Title: Non-specific lipid-transfer protein (LOC100776812), Glycine max

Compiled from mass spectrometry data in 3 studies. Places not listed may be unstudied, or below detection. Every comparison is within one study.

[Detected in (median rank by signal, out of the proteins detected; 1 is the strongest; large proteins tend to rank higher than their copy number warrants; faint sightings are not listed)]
alternative protein food	rank 660 of 4300 (1 study)
seed	rank 810 of 3500 (1 study)
miso (microbial community with Glycine max)	rank 800 of 1200 (1 study)
tofu	rank 930 of 1300 (1 study)